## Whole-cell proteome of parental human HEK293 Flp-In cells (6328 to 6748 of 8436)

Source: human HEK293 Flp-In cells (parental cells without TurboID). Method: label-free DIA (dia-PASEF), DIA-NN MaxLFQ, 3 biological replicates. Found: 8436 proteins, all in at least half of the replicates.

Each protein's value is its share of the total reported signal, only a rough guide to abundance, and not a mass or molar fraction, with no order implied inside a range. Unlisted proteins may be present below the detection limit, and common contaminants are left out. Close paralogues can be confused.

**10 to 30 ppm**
  ABHD13 Protein ABHD13
  ABL1 Tyrosine-protein kinase ABL1
  ACAD8 Isobutyryl-CoA dehydrogenase, mitochondrial
  ACSS3 Acyl-CoA synthetase short-chain family member 3, mitochondrial
  ADAM17 Disintegrin and metalloproteinase domain-containing protein 17
  ADNP2 Activity-dependent neuroprotector homeobox protein 2
  AGFG2 Arf-GAP domain and FG repeat-containing protein 2
  ALG3 Dol-P-Man:Man(5)GlcNAc(2)-PP-Dol alpha-1,3-mannosyltransferase
  ALS2 Alsin
  ANAPC13 Anaphase-promoting complex subunit 13
  ANKRD10 Ankyrin repeat domain-containing protein 10
  APPBP2 Amyloid protein-binding protein 2
  ARFRP1 ADP-ribosylation factor-related protein 1
  ARHGAP12 Rho GTPase-activating protein 12
  ARHGAP27 Rho GTPase-activating protein 27
  ARHGEF40 Rho guanine nucleotide exchange factor 40
  ARNT Aryl hydrocarbon receptor nuclear translocator
  ARSB Arylsulfatase B
  ASAP1 Arf-GAP with SH3 domain, ANK repeat and PH domain-containing protein 1
  ASF1A Histone chaperone ASF1A
  ATG4A Cysteine protease ATG4A
  ATP11B Phospholipid-transporting ATPase IF
  ATP2B3 Plasma membrane calcium-transporting ATPase 3
  AXIN1 Axin-1
  B9D1 B9 domain-containing protein 1
  BANP Protein BANP
  BAP1 Ubiquitin carboxyl-terminal hydrolase BAP1
  BCHE Cholinesterase
  BCL11A BCL11 transcription factor A
  BCORL1 BCL-6 corepressor-like protein 1
  BMPR1A Bone morphogenetic protein receptor type-1A
  BRWD3 Bromodomain and WD repeat-containing protein 3
  BST2 Bone marrow stromal antigen 2
  BTBD2 BTB/POZ domain-containing protein 2
  BTBD9 BTB/POZ domain-containing protein 9
  BTN2A1 Butyrophilin subfamily 2 member A1
  C11orf96 Uncharacterized protein C11orf96
  C1orf50 Uncharacterized protein C1orf50
  CA13 Carbonic anhydrase 13
  CAMKMT Calmodulin-lysine N-methyltransferase
  CARD19 Caspase recruitment domain-containing protein 19
  CASP9 Caspase-9
  CASZ1 Zinc finger protein castor homolog 1
  CBLB E3 ubiquitin-protein ligase CBL-B
  CBX4 E3 SUMO-protein ligase CBX4
  CCDC106 Coiled-coil domain-containing protein 106
  CCDC186 Coiled-coil domain-containing protein 186
  CCNL2 Cyclin-L2
  CCNYL1 Cyclin-Y-like protein 1
  CCPG1 Cell cycle progression protein 1
  CD99L2 CD99 antigen-like protein 2
  CDC37L1 Hsp90 co-chaperone Cdc37-like 1
  CDCA7L Cell division cycle-associated 7-like protein
  CDS1 Phosphatidate cytidylyltransferase 1
  CDT1 DNA replication factor Cdt1
  CELSR2 Cadherin EGF LAG seven-pass G-type receptor 2
  CENPC Centromere protein C
  CENPK Centromere protein K
  CENPQ Centromere protein Q
  CENPU Centromere protein U
  CEP20 Centrosomal protein 20
  CEP295 Centrosomal protein of 295 kDa
  CEP78 Centrosomal protein of 78 kDa
  CEP83 Centrosomal protein of 83 kDa
  CEP89 Centrosomal protein of 89 kDa
  CES3 Carboxylesterase 3
  CHCHD4 Mitochondrial intermembrane space import and assembly protein 40
  CHCHD6 MICOS complex subunit MIC25
  CHDH Choline dehydrogenase, mitochondrial
  CHKA Choline kinase alpha
  CHMP4C Charged multivesicular body protein 4c
  CHPF Chondroitin sulfate synthase 2
  CHSY1 Chondroitin sulfate synthase 1
  CINP Cyclin-dependent kinase 2-interacting protein
  CLCN3 H(+)/Cl(-) exchange transporter 3
  CLTCL1 Clathrin heavy chain 2
  CMC4 Cx9C motif-containing protein 4
  CMTM6 CKLF-like MARVEL transmembrane domain-containing protein 6
  COL2A1 Collagen alpha-1(II) chain
  COX16 Cytochrome c oxidase assembly protein COX16 homolog, mitochondrial
  CPE Carboxypeptidase E
  CRYM Ketimine reductase mu-crystallin
  CSRP1 Cysteine and glycine-rich protein 1
  CYLD Ubiquitin carboxyl-terminal hydrolase CYLD
  DAZAP2 DAZ-associated protein 2
  DCAF10 DDB1- and CUL4-associated factor 10
  DCAF15 DDB1- and CUL4-associated factor 15
  DCAF4 DDB1- and CUL4-associated factor 4
  DCUN1D3 DCN1-like protein 3
  DENND5B DENN domain-containing protein 5B
  DHRS1 Dehydrogenase/reductase SDR family member 1
  DLGAP4 Disks large-associated protein 4
  DMTN Dematin
  DNAJB14 DnaJ homolog subfamily B member 14
  DNAL1 Dynein axonemal light chain 1
  DNLZ DNL-type zinc finger protein
  DOCK1 Dedicator of cytokinesis protein 1
  DOCK6 Dedicator of cytokinesis protein 6
  DOP1A Protein DOP1A
  DPAGT1 UDP-N-acetylglucosamine--dolichyl-phosphate N-acetylglucosaminephosphotransferase
  DSCC1 Sister chromatid cohesion protein DCC1
  DTX3 Probable E3 ubiquitin-protein ligase DTX3
  E2F3 Transcription factor E2F3
  EAF1 ELL-associated factor 1
  EFCAB14 EF-hand calcium-binding domain-containing protein 14
  EFNB1 Ephrin-B1
  EFNB2 Ephrin-B2
  EFR3B Protein EFR3 homolog B
  EGFR Epidermal growth factor receptor
  EIF4EBP2 Eukaryotic translation initiation factor 4E-binding protein 2
  ELF1 ETS-related transcription factor Elf-1
  ELF2 ETS-related transcription factor Elf-2
  ENO3 Beta-enolase
  EOGT EGF domain-specific O-linked N-acetylglucosamine transferase
  EP400P1 Putative EP400-like protein
  EPB41L1 Band 4.1-like protein 1
  EPHA4 Ephrin type-A receptor 4
  ERBB2 Receptor tyrosine-protein kinase erbB-2
  ERCC6 DNA excision repair protein ERCC-6
  EXT2 Exostosin-2
  EXTL3 Exostosin-like 3
  EYA4 Protein phosphatase EYA4
  FAM117B Protein FAM117B
  FAM219A Protein FAM219A
  FAM241B Protein FAM241B
  FAM3A Protein FAM3A
  FAM83G Protein FAM83G
  FBXL12 F-box/LRR-repeat protein 12
  FBXL3 F-box/LRR-repeat protein 3
  FBXO21 F-box only protein 21
  FBXO28 F-box only protein 28
  FBXO38 F-box only protein 38
  FBXO45 F-box/SPRY domain-containing protein 1
  FCGRT IgG receptor FcRn large subunit p51
  FER Tyrosine-protein kinase Fer
  FEZ2 Fasciculation and elongation protein zeta-2
  FGD4 FYVE, RhoGEF and PH domain-containing protein 4
  FGFR2 Fibroblast growth factor receptor 2
  FIRRM FIGNL1-interacting regulator of recombination and mitosis
  FIZ1 Flt3-interacting zinc finger protein 1
  FMNL3 Formin-like protein 3
  FOXO1 Forkhead box protein O1
  FUT8 Alpha-(1,6)-fucosyltransferase
  GALNS N-acetylgalactosamine-6-sulfatase
  GAS6 Growth arrest-specific protein 6
  GATA4 Transcription factor GATA-4
  GCHFR GTP cyclohydrolase 1 feedback regulatory protein
  GDAP1 Ganglioside-induced differentiation-associated protein 1
  GET1 Guided entry of tail-anchored proteins factor 1
  GGNBP2 Gametogenetin-binding protein 2
  GIGYF1 GRB10-interacting GYF protein 1
  GMEB2 Glucocorticoid modulatory element-binding protein 2
  GNAZ Guanine nucleotide-binding protein G(z) subunit alpha
  GNB5 Guanine nucleotide-binding protein subunit beta-5
  GNPTAB N-acetylglucosamine-1-phosphotransferase subunits alpha/beta
  GPAT3 Glycerol-3-phosphate acyltransferase 3
  GPC4 Glypican-4
  GPR108 Protein GPR108
  GRN Progranulin
  GTPBP6 Putative GTP-binding protein 6
  GTPBP8 GTP-binding protein 8
  GUCY1B1 Guanylate cyclase soluble subunit beta-1
  HABP4 Intracellular hyaluronan-binding protein 4
  HCFC2 Host cell factor 2
  HDHD3 Haloacid dehalogenase-like hydrolase domain-containing protein 3
  HID1 Protein HID1
  HLA-DRB1 HLA class II histocompatibility antigen, DRB1 beta chain
  HOMER2 Homer protein homolog 2
  HOXA11 Homeobox protein Hox-A11
  IFT88 Intraflagellar transport protein 88 homolog
  IGFBP2 Insulin-like growth factor-binding protein 2
  IP6K1 Inositol hexakisphosphate kinase 1
  ISL2 Insulin gene enhancer protein ISL-2
  ITFG1 T-cell immunomodulatory protein
  ITFG2 KICSTOR complex protein ITFG2
  ITGA3 Integrin alpha-3
  ITM2C Integral membrane protein 2C
  KBTBD7 Kelch repeat and BTB domain-containing protein 7
  KIF3B Kinesin-like protein KIF3B
  KLC3 Kinesin light chain 3
  KLHDC2 Kelch domain-containing protein 2
  KLHL20 Kelch-like protein 20
  KLHL7 Kelch-like protein 7
  KMT2C Histone-lysine N-methyltransferase 2C
  LAGE3 EKC/KEOPS complex subunit LAGE3
  LARP1B La-related protein 1B
  LIN37 Protein lin-37 homolog
  LIN52 Protein lin-52 homolog
  LIN54 Protein lin-54 homolog
  LPCAT4 Lysophospholipid acyltransferase LPCAT4
  LRCH4 Leucine-rich repeat and calponin homology domain-containing protein 4
  LRRC14 Leucine-rich repeat-containing protein 14
  LRRC49 Leucine-rich repeat-containing protein 49
  LYSMD1 LysM and putative peptidoglycan-binding domain-containing protein 1
  LZTR1 Leucine-zipper-like transcriptional regulator 1
  MALSU1 Mitochondrial assembly of ribosomal large subunit protein 1
  MAN1B1 Endoplasmic reticulum mannosyl-oligosaccharide 1,2-alpha-mannosidase
  MANBAL Protein MANBAL
  MANEA Glycoprotein endo-alpha-1,2-mannosidase
  MAP3K3 Mitogen-activated protein kinase kinase kinase 3
  MAP3K6 Mitogen-activated protein kinase kinase kinase 6
  MAPDA N6-Methyl-AMP deaminase
  MBD1 Methyl-CpG-binding domain protein 1
  MBD6 Methyl-CpG-binding domain protein 6
  MCC Colorectal mutant cancer protein
  MCM9 DNA helicase MCM9
  MCTS2 Malignant T-cell-amplified sequence 2
  MED28 Mediator of RNA polymerase II transcription subunit 28
  MED6 Mediator of RNA polymerase II transcription subunit 6
  MEF2A Myocyte-specific enhancer factor 2A
  MEF2C Myocyte-specific enhancer factor 2C
  METTL25 Probable methyltransferase-like protein 25
  METTL8 tRNA N(3)-cytidine methyltransferase METTL8, mitochondrial
  MINDY2 Ubiquitin carboxyl-terminal hydrolase MINDY-2
  MINK1 Misshapen-like kinase 1
  MLKL Mixed lineage kinase domain-like protein
  MND1 Meiotic nuclear division protein 1 homolog
  MPV17L2 Mpv17-like protein 2
  MRPL33 Large ribosomal subunit protein bL33m
  MRTFA Myocardin-related transcription factor A
  MSMO1 Methylsterol monooxygenase 1
  MSX2 Homeobox protein MSX-2
  MTHFSD Methenyltetrahydrofolate synthase domain-containing protein
  MTMR7 Phosphatidylinositol-3-phosphate phosphatase MTMR7
  MTRES1 Mitochondrial transcription rescue factor 1
  MTRF1 Peptide chain release factor 1, mitochondrial
  MUL1 Mitochondrial ubiquitin ligase activator of NFKB 1
  MUS81 Structure-specific endonuclease subunit MUS81
  MUTYH Adenine DNA glycosylase
  MYBL2 Myb-related protein B
  NAA80 N-alpha-acetyltransferase 80
  NAAA N-acylethanolamine-hydrolyzing acid amidase
  NAGLU Alpha-N-acetylglucosaminidase
  NATD1 Protein NATD1
  NCOA6 Nuclear receptor coactivator 6
  NDE1 Nuclear distribution protein nudE homolog 1
  NDUFC1 NADH dehydrogenase [ubiquinone] 1 subunit C1, mitochondrial
  NEBL Nebulette
  NEK6 Serine/threonine-protein kinase Nek6
  NELL2 Protein kinase C-binding protein NELL2
  NEO1 Neogenin
  NEXN Nexilin
  NFRKB Nuclear factor related to kappa-B-binding protein
  NFX1 Transcriptional repressor NF-X1
  NOVA2 RNA-binding protein Nova-2
  NYNRIN Protein NYNRIN
  OPA3 Optic atrophy 3 protein
  OSBPL5 Oxysterol-binding protein-related protein 5
  P4HTM Transmembrane prolyl 4-hydroxylase
  PACC1 Proton-activated chloride channel
  PANK3 Pantothenate kinase 3
  PARP12 Protein mono-ADP-ribosyltransferase PARP12
  PBXIP1 Pre-B-cell leukemia transcription factor-interacting protein 1
  PCMTD2 Protein-L-isoaspartate O-methyltransferase domain-containing protein 2
  PDE4D 3',5'-cyclic-AMP phosphodiesterase 4D
  PDLIM2 PDZ and LIM domain protein 2
  PDSS2 All trans-polyprenyl-diphosphate synthase PDSS2
  PEAK1 Inactive tyrosine-protein kinase PEAK1
  PFKFB2 6-phosphofructo-2-kinase/fructose-2,6-bisphosphatase 2
  PGAP4 GPI-N-acetylgalactosamine transferase PGAP4
  PHLDB1 Pleckstrin homology-like domain family B member 1
  PHLPP2 PH domain leucine-rich repeat-containing protein phosphatase 2
  PHYH Phytanoyl-CoA dioxygenase, peroxisomal
  PICK1 PRKCA-binding protein
  PIGA Phosphatidylinositol N-acetylglucosaminyltransferase subunit A
  PIGO GPI ethanolamine phosphate transferase 3, catalytic subunit
  PIK3CB Phosphatidylinositol 4,5-bisphosphate 3-kinase catalytic subunit beta isoform
  PIMREG Protein PIMREG
  PKMYT1 Membrane-associated tyrosine- and threonine-specific cdc2-inhibitory kinase
  PLA2G15 Lysosomal phospholipase A and acyltransferase
  PLEKHG3 Pleckstrin homology domain-containing family G member 3
  PLEKHM2 Pleckstrin homology domain-containing family M member 2
  POGK Pogo transposable element with KRAB domain
  POLG2 DNA polymerase subunit gamma-2
  POLR1H DNA-directed RNA polymerase I subunit RPA12
  POT1 Protection of telomeres protein 1
  PPFIA3 Liprin-alpha-3
  PPP1R13B Apoptosis-stimulating of p53 protein 1
  PPP1R9A Neurabin-1
  PRDM6 Putative histone-lysine N-methyltransferase PRDM6
  PRKD3 Serine/threonine-protein kinase D3
  PRKRIP1 PRKR-interacting protein 1
  PROS1 Vitamin K-dependent protein S
  PROSER1 Proline and serine-rich protein 1
  PRR12 Proline-rich protein 12
  PTAR1 Protein prenyltransferase alpha subunit repeat-containing protein 1
  PTCD2 Pentatricopeptide repeat-containing protein 2, mitochondrial
  PTEN Phosphatidylinositol 3,4,5-trisphosphate 3-phosphatase and dual-specificity protein phosphatase PTEN
  PUS10 tRNA pseudouridine synthase Pus10
  R3HCC1L Coiled-coil domain-containing protein R3HCC1L
  R3HDM2 R3H domain-containing protein 2
  RAB28 Ras-related protein Rab-28
  RAB31 Ras-related protein Rab-31
  RAB39B Ras-related protein Rab-39B
  RAB3IL1 Guanine nucleotide exchange factor for Rab-3A
  RAD9A Cell cycle checkpoint control protein RAD9A
  RASSF5 Ras association domain-containing protein 5
  RBCK1 RanBP-type and C3HC4-type zinc finger-containing protein 1
  RBM47 RNA-binding protein 47
  RBMS1 RNA-binding motif, single-stranded-interacting protein 1
  RBMS2 RNA-binding motif, single-stranded-interacting protein 2
  RBPMS2 RNA-binding protein with multiple splicing 2
  RCE1 CAAX prenyl protease 2
  RELL1 RELT-like protein 1
  RFWD3 E3 ubiquitin-protein ligase RFWD3
  RFXANK DNA-binding protein RFXANK
  RHBDD1 Rhomboid-related protein 4
  RIOK3 Serine/threonine-protein kinase RIO3
  RLIM E3 ubiquitin-protein ligase RLIM
  RNF10 E3 ubiquitin-protein ligase RNF10
  RNF34 E3 ubiquitin-protein ligase RNF34
  RNF5 E3 ubiquitin-protein ligase RNF5
  ROGDI Protein rogdi homolog
  RP9 Retinitis pigmentosa 9 protein
  RPAIN RPA-interacting protein
  RTN1 Reticulon-1
  RWDD2B RWD domain-containing protein 2B
  SAC3D1 SAC3 domain-containing protein 1
  SBF2 Myotubularin-related protein 13
  SCAI Protein SCAI
  SCLT1 Sodium channel and clathrin linker 1
  SCYL3 Protein-associating with the carboxyl-terminal domain of ezrin
  SDK2 Protein sidekick-2
  SEC22A Vesicle-trafficking protein SEC22a
  SELENOT Thioredoxin reductase-like selenoprotein T
  SEMA4D Semaphorin-4D
  SEPSECS O-phosphoseryl-tRNA(Sec) selenium transferase
  SERINC1 Serine incorporator 1
  SETD1B Histone-lysine N-methyltransferase SETD1B
  SGSM3 Small G protein signaling modulator 3
  SH3RF1 E3 ubiquitin-protein ligase SH3RF1
  SIAH1 E3 ubiquitin-protein ligase SIAH1
  SIK2 Serine/threonine-protein kinase SIK2
  SIK3 Serine/threonine-protein kinase SIK3
  SIPA1L1 Signal-induced proliferation-associated 1-like protein 1
  SIPA1L2 Signal-induced proliferation-associated 1-like protein 2
  SLC20A1 Sodium-dependent phosphate transporter 1
  SLC20A2 Sodium-dependent phosphate transporter 2
  SLC25A32 Solute carrier family 25 member 32
  SLC6A8 Sodium- and chloride-dependent creatine transporter 1
  SLX4 Structure-specific endonuclease subunit SLX4
  SMCR8 Guanine nucleotide exchange protein SMCR8
  SMIM26 Small integral membrane protein 26
  SNX29 Sorting nexin-29
  SOS1 Son of sevenless homolog 1
  SOX2 Transcription factor SOX-2
  SS18L2 SS18-like protein 2
  STEAP2 Metalloreductase STEAP2
  STING1 Stimulator of interferon genes protein
  STK11 Serine/threonine-protein kinase STK11
  STK11IP Serine/threonine-protein kinase 11-interacting protein
  STMN3 Stathmin-3
  STRADA STE20-related kinase adapter protein alpha
  STX3 Syntaxin-3
  SUMO3 Small ubiquitin-related modifier 3
  SYNE1 Nesprin-1
  SYNGR3 Synaptogyrin-3
  TAF3 Transcription initiation factor TFIID subunit 3
  TANC1 Protein TANC1
  TAOK2 Serine/threonine-protein kinase TAO2
  TBC1D10A TBC1 domain family member 10A
  TEAD1 Transcriptional enhancer factor TEF-1
  TEDC2 Tubulin epsilon and delta complex protein 2
  TFAP2A Transcription factor AP-2-alpha
  TIFA TRAF-interacting protein with FHA domain-containing protein A
  TIMP1 Metalloproteinase inhibitor 1
  TIMP3 Metalloproteinase inhibitor 3
  TM7SF2 Delta(14)-sterol reductase TM7SF2
  TMEM101 Transmembrane protein 101
  TMEM126B Complex I assembly factor TMEM126B, mitochondrial
  TMEM161B Transmembrane protein 161B
  TMEM177 Transmembrane protein 177
  TMEM63B Mechanosensitive cation channel TMEM63B
  TMEM67 Meckelin
  TPGS1 Tubulin polyglutamylase complex subunit 1
  TPPP3 Tubulin polymerization-promoting protein family member 3
  TPRG1L Tumor protein p63-regulated gene 1-like protein
  TRAPPC14 Trafficking protein particle complex subunit 14
  TRAPPC6A Trafficking protein particle complex subunit 6A
  TRIM14 Tripartite motif-containing protein 14
  TRIM21 E3 ubiquitin-protein ligase TRIM21
  TRIM5 Tripartite motif-containing protein 5
  TSC1 Hamartin
  TSC22D2 TSC22 domain family protein 2
  TTC14 Tetratricopeptide repeat protein 14
  TTLL4 Tubulin monoglutamylase TTLL4
  TYK2 Non-receptor tyrosine-protein kinase TYK2
  TYW5 tRNA wybutosine-synthesizing protein 5
  UBE2J1 Ubiquitin-conjugating enzyme E2 J1
  UBE2J2 Ubiquitin-conjugating enzyme E2 J2
  UBN1 Ubinuclein-1
  UEVLD Ubiquitin-conjugating enzyme E2 variant 3
  UPF3A Regulator of nonsense transcripts 3A
  UQCC5 Ubiquinol-cytochrome c reductase complex assembly factor 5
  USP42 Ubiquitin carboxyl-terminal hydrolase 42
  VEZT Vezatin
  VMA22 Vacuolar ATPase assembly protein VMA22
  VPS37A Vacuolar protein sorting-associated protein 37A
  WDR81 WD repeat-containing protein 81
  WDR88 WD repeat-containing protein 88
  WNK2 Serine/threonine-protein kinase WNK2
  YJU2B Probable splicing factor YJU2B
  YY2 Transcription factor YY2
  ZBED3 Zinc finger BED domain-containing protein 3
  ZBTB21 Zinc finger and BTB domain-containing protein 21
  ZCCHC4 rRNA N(6)-adenosine-methyltransferase ZCCHC4
  ZDHHC6 Palmitoyltransferase ZDHHC6
  ZFP36L2 mRNA decay activator protein ZFP36L2
  ZFP91 E3 ubiquitin-protein ligase ZFP91
  ZFYVE19 Abscission/NoCut checkpoint regulator
  ZHX1 Zinc fingers and homeoboxes protein 1
  ZNF146 Zinc finger protein OZF
  ZNF226 Zinc finger protein 226
  ZNF280C Zinc finger protein 280C
  ZNF280D Zinc finger protein 280D
  ZNF384 Zinc finger protein 384
  ZNF460 Zinc finger protein 460
  ZNF576 Zinc finger protein 576
  ZNF581 Zinc finger protein 581
  ZNF644 Zinc finger protein 644
  ZNRF2 E3 ubiquitin-protein ligase ZNRF2